## Spectrin repeat containing nuclear envelope family member 3 (SYNE3), Sus scrofa

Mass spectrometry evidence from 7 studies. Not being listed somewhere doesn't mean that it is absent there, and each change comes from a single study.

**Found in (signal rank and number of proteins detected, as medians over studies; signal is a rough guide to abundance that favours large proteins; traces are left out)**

- longissimus dorsi muscle  no. 360 of 5100 (1 study)
- peripheral blood mononuclear cells  no. 1200 of 2800 (1 study)
- granulosa cells  no. 2000 of 3700 (2 studies, 1600 to 2300)
- endometrium  no. 2900 of 5100 (1 study)
- lung  no. 3800 of 6100 (1 study)

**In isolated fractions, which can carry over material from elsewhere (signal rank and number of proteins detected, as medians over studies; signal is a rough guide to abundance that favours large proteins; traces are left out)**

- kidney, cytosol  no. 180 of 1600 (1 study)